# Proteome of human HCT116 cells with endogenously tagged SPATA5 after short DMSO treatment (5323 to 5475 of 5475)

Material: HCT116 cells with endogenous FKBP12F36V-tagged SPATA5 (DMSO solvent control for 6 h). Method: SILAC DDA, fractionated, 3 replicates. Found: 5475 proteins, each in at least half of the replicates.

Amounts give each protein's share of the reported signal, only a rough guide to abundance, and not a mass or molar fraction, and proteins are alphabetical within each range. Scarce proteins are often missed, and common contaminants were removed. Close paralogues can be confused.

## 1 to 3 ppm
AADAT; ABLIM3; ACP6; AP5B1; APOBEC3B/APOBEC3A; B3GALT6; BBLN; BCL7B/BCL7A; BRWD1; C15orf40; CENATAC; CENPE; CENPU; CEP55; CERS4; CETN3; CFAP418; CLDN3; CLSPN; CPLX1; CYP1A1; DESI2; EBAG9; ECHDC3; ELOVL7; FAM118A.
FAM76A; FBXO6; FOSL2; GET1; GNPTAB; GPAT4; GPSM1; HECA; HEXIM2; HMGXB4; HYI; ICE1; IGFBP6; KDM5A; KHNYN; KIAA0930; LSM7; MAD2L1; MAPK7; MAST1; MCL1; MISP3; MLPH; MOB2; MUC16; NEU3.
NFKBIE; PER1; PEX10; PEX13; PHACTR2; PHF20L1; PIGU; PLEKHN1; PLP2; PPP3CC; PSEN1; PTPN9; RADX; RAP1GAP; RASA2; RECQL4; RNF169; RTN4RL2; RUNX2; SERAC1; SFT2D3; SHROOM1; SLC25A46; SLC26A6; SLC39A3; SNX24.
SREBF2; STEAP1; STK33; SYT1; TBP/TBPL2; TGOLN2; TGS1; TIMM10B; TMEM120A; TNRC6C; TRIM11; UNC93B1; USP43; VPS13A; ZBTB48; ZBTB9; ZCCHC10; ZNF212; ZNF217; ZNF518B; ZNF655; ZNF740.

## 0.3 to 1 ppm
ADAM22; APOBEC3C; ARHGAP19; ARHGEF37; ATG2A; ATG2B; AXIN1; CEP78.
CNTN1; DOT1L; EFNB2; ELK1; GALNT4; GATA6; GPR107; KIF18A.
KLHL22; LIMCH1; MAST3; MED17; MGAT5; MON1B; MYH15; NSD2.
PALM3; PHLDA1; PKIB; PLEKHG1; PLEKHH2; PLPP3; RCOR3; SLC16A7.
SLC18B1; SLC41A3; SLX4; STK35; TMEM35B; TNKS; TTC7A; TTC9.
TUT4; UBE2F; VAMP4; ZBTB49; ZNF235; ZNF462; ZWILCH.

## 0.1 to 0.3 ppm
BRPF3; CCDC88A; FBXW11; MYT1; PIMREG; ZBTB1.